Mus musculus Clathrin light chain A (Clta) (entries 1 to 238 of 477)

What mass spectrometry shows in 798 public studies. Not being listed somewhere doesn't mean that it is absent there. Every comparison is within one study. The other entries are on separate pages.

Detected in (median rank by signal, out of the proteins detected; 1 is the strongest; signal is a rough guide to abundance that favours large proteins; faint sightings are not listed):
• cultured microglia — #140 of 7000 (1 study)
• peritoneal macrophages — #160 of 6800 (1 study)
• mast cells — #160 of 6600 (1 study)
• liver sinusoidal endothelial cells — #160 of 6500 (1 study)
• splenic red pulp macrophages — #170 of 6400 (1 study)
• Hoxb8-derived macrophages — #140 of 4300 (1 study)
• microglia — #190 of 6000 (9 studies, middle half 160 to 270)
• BMA3.1A7 cells — #220 of 5500 (1 study)
• hippocampal CA pyramidal cell layer — #190 of 3800 (1 study)
• macrophages — #230 of 5500 (2 studies, 200 to 260)
• pelvis — #250 of 6100 (1 study)
• Pfa1 cells — #210 of 4100 (1 study)
• pancreatic cancer cells — #290 of 7100 (1 study)
• forearm bone — #300 of 6400 (1 study)
• frontal cortex — #270 of 4200 (3 studies, 160 to 2400)
• circle of Willis — #260 of 4000 (1 study)
• spinal cord stem cell cultures — #300 of 4900 (1 study)
• gonadal white adipocytes — #380 of 7600 (1 study)
• calvarial osteoblasts — #310 of 4800 (1 study)
• Renca cells — #140 of 920 (1 study)
• skin fibroblasts — #330 of 5400 (1 study)
• oocytes — #240 of 2800 (6 studies, 140 to 1200)
• cortical projection neurons — #180 of 1400 (1 study)
• intestine — #360 of 6000 (4 studies, 130 to 1500)
• midbrain — #340 of 5100 (1 study)
• femur — #290 of 3700 (2 studies, 170 to 410)
• cardiac outflow tract — #380 of 6200 (1 study)
• hypothalamus — #310 of 3900 (9 studies, middle half 240 to 350)
• hippocampal neurons — #420 of 7300 (2 studies, 380 to 460)
• forebrain — #340 of 4700 (2 studies, 200 to 480)
• hematopoietic progenitor cells — #400 of 6600 (1 study)
• immortalized bone marrow-derived macrophages — #330 of 4400 (5 studies, 260 to 640)
• peritoneal exudate cells — #350 of 4700 (1 study)
• renal proximal tubule cells — #230 of 2000 (1 study)
• motor cortex — #240 of 2100 (1 study)
• olfactory bulb — #320 of 3600 (3 studies, 210 to 2000)
• prefrontal cortex — #400 of 5600 (4 studies, 130 to 1000)
• spinal cord — #300 of 3300 (6 studies, 130 to 1100)
• neuroblastoma tumor — #490 of 8200 (2 studies, 440 to 540)
• kidney tubules — #420 of 6100 (2 studies, 390 to 450)
• lung neutrophils — #340 of 3800 (1 study)
• blood basophils — #330 of 3700 (1 study)
• dentate gyrus granule cell layer — #340 of 3700 (1 study)
• glomeruli — #550 of 9700 (1 study)
• cerebral cortex — #380 of 4500 (15 studies, middle half 240 to 490)
• striatum — #390 of 4700 (11 studies, middle half 290 to 490)
• T cells — #450 of 6100 (3 studies, 360 to 1600)
• subcutaneous white adipose tissue — #450 of 6100 (3 studies, 300 to 480)
• bone marrow neutrophils — #360 of 3700 (2 studies, 300 to 420)
• hippocampus — #370 of 4100 (46 studies, middle half 220 to 560)
• Purkinje cells — #320 of 2600 (1 study)
• kidney glomerulus — #590 of 8800 (1 study)
• brain — #420 of 4400 (44 studies, middle half 220 to 660)
• retina — #390 of 3800 (12 studies, middle half 180 to 540)
• RAW264.7 cells — #450 of 4900 (5 studies, 170 to 830)
• calvaria — #440 of 4600 (1 study)
• prostate — #370 of 3100 (2 studies, 360 to 380)
• peritoneal mast cells — #460 of 4700 (1 study)
• pancreatic epithelial cells — #500 of 5400 (1 study)
• cerebellum — #400 of 3400 (13 studies, middle half 330 to 620)
• Hoxb8-derived neutrophils — #440 of 3900 (1 study)
• sublingual gland — #440 of 3900 (1 study)
• cortex — #360 of 2500 (5 studies, 250 to 1400)
• spleen — #580 of 6600 (11 studies, middle half 530 to 1000)
• thalamus — #510 of 5200 (2 studies, 350 to 680)
• activated splenocytes — #510 of 5000 (1 study)
• cecal submucosal edema — #330 of 2100 (1 study)
• intestinal crypts — #450 of 3800 (2 studies, 290 to 600)
• cultured hippocampal neurons — #480 of 4400 (1 study)
• neural retina — #580 of 6200 (2 studies, 320 to 830)
• pancreatic islets — #550 of 5700 (6 studies, 420 to 3900)
• gonadal adipose tissue — #590 of 6400 (1 study)
• Paneth cells (Mus musculus with Salmonella enterica) — #500 of 4600 (1 study)
• Paneth cells — #500 of 4600 (1 study)
• bone marrow-derived dendritic cells (Mus musculus with Murine coronavirus) — #380 of 2600 (1 study)
• bone marrow — #510 of 4400 (4 studies, 410 to 2600)
• ovary — #640 of 6900 (2 studies, 460 to 820)
• neural stem cells — #500 of 4000 (3 studies, 470 to 860)
• cortical neurons — #570 of 5200 (8 studies, middle half 420 to 950)
• embryonic cerebral cortex — #630 of 6200 (2 studies, 490 to 780)
• thymus — #720 of 7800 (3 studies, 390 to 1300)
• bone marrow-derived macrophages — #480 of 3600 (13 studies, middle half 380 to 750)
• intestinal epithelial cells — #700 of 7300 (1 study)
• epididymal white adipose tissue — #570 of 4800 (5 studies, 320 to 900)
• pluripotent stem cells — #690 of 7000 (1 study)
• J774A.1 cells — #640 of 5900 (1 study)
• AML cells — #620 of 5600 (1 study)
• Hoxb8 progenitor cells — #580 of 4800 (1 study)
• spleen B cells — #650 of 5900 (2 studies, 580 to 730)
• BV-2 cells — #670 of 6000 (5 studies, 260 to 900)
• bone marrow-derived macrophages (Mus musculus with Mycobacterium avium) — #400 of 2100 (1 study)
• preosteoclasts — #650 of 5600 (1 study)
• Neuro-2a cells — #630 of 5200 (4 studies, 480 to 1600)
• ventral tegmental area — #500 of 3200 (1 study)
• bEnd.3 cells — #650 of 5300 (2 studies, 570 to 720)
• stomach — #780 of 7700 (3 studies, 450 to 1100)
• skin — #460 of 2700 (3 studies, 420 to 900)
• large intestine — #780 of 7300 (1 study)
• Hepa 1-6 cells — #720 of 6100 (2 studies, 390 to 1000)
• jejunum — #620 of 4500 (4 studies, 380 to 2000)
• podocytes — #680 of 5500 (2 studies, 300 to 1100)
• sciatic nerve — #770 of 6700 (4 studies, 540 to 960)
• MII oocytes — #680 of 5200 (3 studies, 630 to 2200)
• type II pneumocytes — #380 of 1600 (1 study)
• seminal vesicle — #230 of 560 (1 study)
• neural progenitor cells — #470 of 2400 (3 studies, 260 to 610)
• embryonic fibroblasts — #700 of 5100 (24 studies, middle half 420 to 1400)
• primary myoblasts — #700 of 5000 (2 studies, 630 to 780)
• posterior presomitic mesoderm — #850 of 7400 (1 study)
• bone marrow-derived dendritic cells — #530 of 2900 (2 studies, 380 to 690)
• kidney abscess (Mus musculus with Staphylococcus aureus) — #460 of 2100 (1 study)
• kidney medullary cells — #650 of 4200 (1 study)
• hippocampal graft (Homo sapiens with Mus musculus) — #870 of 7600 (1 study)
• small cell lung cancer cells — #760 of 5700 (1 study)
• dorsal root ganglion — #900 of 7900 (3 studies, 530 to 900)
• reticulocytes — #450 of 2000 (1 study)
• liver endothelial cells — #650 of 4100 (1 study)
• glomerulus — #660 of 4200 (5 studies, 400 to 1000)
• mIMCD-3 cells — #740 of 5100 (2 studies, 570 to 900)
• cardiac endothelial cells — #480 of 2100 (1 study)
• bone marrow inflammatory monocytes — #850 of 6700 (1 study)
• CD8+ T cells — #860 of 6600 (13 studies, middle half 750 to 1100)
• 3T3-L1 adipocytes — #580 of 3000 (1 study)
• NIH-3T3 cells — #750 of 4900 (7 studies, 590 to 920)
• Hoxb8-FL cells — #560 of 2600 (1 study)
• spinal cord macrophages — #1000 of 8400 (1 study)
• cerebral microvessels — #530 of 2300 (1 study)
• primary neurons — #780 of 5000 (2 studies, 360 to 1200)
• cortico-hippocampal neurons — #680 of 3800 (1 study)
• intestinal organoids — #760 of 4600 (3 studies, 650 to 1700)
• bone marrow pro/pre-B cells — #730 of 4200 (1 study)
• dorsal root ganglion macrophages — #490 of 1900 (1 study)
• granulosa cells — #650 of 3200 (1 study)
• embryo — #850 of 5400 (2 studies, 580 to 1100)
• AML12 cells — #740 of 4100 (3 studies, 640 to 920)
• kidney — #810 of 4800 (26 studies, middle half 490 to 1200)
• NSC-34 cells — #920 of 6300 (1 study)
• IMG microglial cells — #1000 of 7700 (2 studies, 980 to 1100)
• cochlea — #420 of 1300 (1 study)
• oocytes and preimplantation embryos — #600 of 2600 (1 study)
• lens — #650 of 3100 (2 studies, 330 to 980)
• brainstem — #840 of 5000 (2 studies, 340 to 1300)
• B cells — #830 of 4700 (2 studies, 800 to 860)
• abscess interface (Mus musculus with Staphylococcus aureus) — #560 of 2200 (1 study)
• synovial fluid — #540 of 2000 (1 study)
• CD4+ T cells — #960 of 6100 (9 studies, middle half 680 to 1900)
• spermatocytes — #1000 of 7000 (1 study)
• MIN6 cells — #920 of 5600 (2 studies, 830 to 1000)
• marginal zone B cells — #870 of 4900 (1 study)
• sperm — #800 of 4200 (3 studies, 650 to 1700)
• somites — #1100 of 7500 (1 study)
• splenic marginal zone B cells — #870 of 4900 (1 study)
• aorta — #740 of 3600 (5 studies, 360 to 1100)
• medial prefrontal cortex — #610 of 2400 (1 study)
• anterior presomitic mesoderm — #1100 of 7500 (1 study)
• LM3 cells — #950 of 5800 (1 study)
• distal colon — #980 of 6000 (1 study)
• bone marrow monocytes — #820 of 4100 (1 study)
• brain endothelial cells — #780 of 3700 (6 studies, 470 to 970)
• back skin — #780 of 3600 (1 study)
• ileum — #780 of 3600 (2 studies, 730 to 820)
• fibroblasts — #1000 of 6400 (2 studies, 850 to 1200)
• spinal cord neural stem cells — #960 of 5400 (1 study)
• colon — #760 of 3400 (11 studies, middle half 750 to 1300)
• MEF cells — #940 of 5100 (1 study)
• astrocytes — #1100 of 6800 (2 studies, 660 to 1500)
• embryonic stem cells — #930 of 4900 (26 studies, middle half 690 to 1200)
• lung — #950 of 5000 (21 studies, middle half 690 to 1200)
• osteoclasts — #790 of 3400 (1 study)
• B16 cells — #1000 of 5600 (1 study)
• C2C12 myotubes — #840 of 3700 (4 studies, 570 to 1300)
• caudate putamen — #530 of 1500 (1 study)
• blastocyst — #900 of 4200 (5 studies, 660 to 1200)
• kidney cortex — #580 of 1700 (2 studies, 470 to 690)
• trachea — #500 of 1300 (1 study)
• retinal progenitor cells — #970 of 4700 (1 study)
• cortical astrocytes — #1100 of 6500 (1 study)
• tail tendon — #690 of 2300 (1 study)
• 1-cell embryo — #640 of 2000 (2 studies, 540 to 740)
• proximal colon — #1100 of 5900 (1 study)
• pre-B cells — #780 of 3000 (2 studies, 170 to 1400)
• RAW264.7 cells (Mus musculus with Streptococcus suis) — #760 of 2800 (1 study)
• nucleus accumbens — #620 of 1900 (3 studies, 350 to 640)
• small intestine epithelium — #940 of 4200 (2 studies, 400 to 1500)
• monocytic MDSCs — #630 of 1900 (1 study)
• preCFU-E bone marrow progenitors — #970 of 4400 (1 study)
• colon epithelium (Mus musculus with Citrobacter rodentium) — #1200 of 6300 (1 study)
• cortical GFP-negative cells — #920 of 3900 (2 studies, 440 to 1400)
• testis — #1100 of 5900 (7 studies, 540 to 2400)
• liver — #1000 of 4800 (84 studies, middle half 710 to 1400)
• reprogrammed hepatocytes — #920 of 3800 (1 study)
• induced regulatory T cells — #910 of 3800 (1 study)
• paw skin — #1200 of 6900 (2 studies, 1000 to 1400)
• cytotoxic T cells — #1200 of 6600 (5 studies, 940 to 1700)
• B16-F10 cells — #1300 of 7400 (1 study)
• neocortex — #1100 of 5100 (1 study)
• cecum — #990 of 4200 (1 study)
• morula — #760 of 2400 (4 studies, 420 to 980)
• GT1-7 cells — #950 of 3700 (1 study)
• submandibular gland — #980 of 3900 (1 study)
• 4-cell embryo — #660 of 1700 (4 studies, 510 to 820)
• 2-cell embryo — #690 of 1800 (2 studies, 660 to 730)
• alveolar macrophages — #1000 of 4000 (1 study)
• iKras PDAC cells — #1200 of 5100 (1 study)
• Ba/F3 cells — #1100 of 4900 (3 studies, 640 to 1900)
• tendon — #980 of 3600 (1 study)
• preMegE bone marrow progenitors — #1100 of 4200 (1 study)
• 8-cell embryo — #730 of 1900 (4 studies, 580 to 890)
• full-grown oocytes — #950 of 3200 (2 studies, 300 to 1600)
• C2C12 myoblasts — #700 of 1700 (1 study)
• metaphase II oocytes — #690 of 1600 (1 study)
• LLC cells — #1300 of 5500 (1 study)
• round spermatids — #1400 of 6100 (2 studies, 1200 to 1500)
• spleen T cells — #1000 of 3300 (1 study)
• blood progenitor cells — #1600 of 8300 (1 study)
• muscle stem cells — #1300 of 5900 (2 studies, 1000 to 1700)
• MutuDC cells — #1400 of 6400 (1 study)
• γδT17 cells — #1400 of 6100 (1 study)
• Y1 cells — #1000 of 3400 (1 study)
• medial forebrain bundle — #680 of 1500 (1 study)
• forepaw — #1000 of 3500 (1 study)
• blood plasma — #890 of 2400 (1 study)
• hepatocytes — #1300 of 5300 (4 studies, 110 to 2700)
• NCU10K cells — #1100 of 3600 (1 study)
• dentate gyrus — #1100 of 3800 (2 studies, 180 to 2100)
• small intestine — #1400 of 6000 (2 studies, 1200 to 1700)
• germinal vesicle oocytes — #1100 of 3800 (2 studies, 580 to 1700)
• colon epithelial cells — #1300 of 4700 (5 studies, 530 to 2200)
• left atrium — #1400 of 5500 (1 study)
• RIL-175 cells — #820 of 1900 (1 study)
• gastruloids — #1300 of 5000 (1 study)
• naive CD4+ T cells — #1100 of 3100 (1 study)
• cortical cultures — #1000 of 2700 (2 studies, 200 to 1800)
• right atrium — #1400 of 5500 (1 study)
• cerebrospinal fluid — #920 of 2200 (3 studies, 820 to 1100)
• late 2-cell embryo — #1400 of 5200 (2 studies, 650 to 2200)
• mammary tumor cells — #1100 of 2800 (2 studies, 730 to 1400)
• mini-oocytes — #1600 of 6000 (1 study)